nfo – Probable endonuclease 4, Bacteroides thetaiotaomicron [Q89YT0]

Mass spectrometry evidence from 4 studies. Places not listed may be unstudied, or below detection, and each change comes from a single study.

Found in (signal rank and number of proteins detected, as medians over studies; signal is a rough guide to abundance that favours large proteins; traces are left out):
cultured cells  #780 of 1900 (4 studies, 430 to 1000)
cultured cells (Bacteroides thetaiotaomicron with Agathobacter rectalis)  #880 of 2000 (1 study)

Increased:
BT1221 (G6PDH) deletion vs wild type, in whole cells of Bacteroides thetaiotaomicron VPI-5482: 3.6-fold (n=6)
rokA (glucokinase) deletion vs wild type, in whole cells of Bacteroides thetaiotaomicron VPI-5482: 3.1-fold (n=5)
rokA deletion in ppGpp0 background vs ppGpp0 alone, in whole cells of Bacteroides thetaiotaomicron VPI-5482: 1.8-fold (n=6)

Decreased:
ppGpp0 in rokA deletion vs rokA deletion alone, in whole cells of Bacteroides thetaiotaomicron VPI-5482: 1.6-fold (n=5)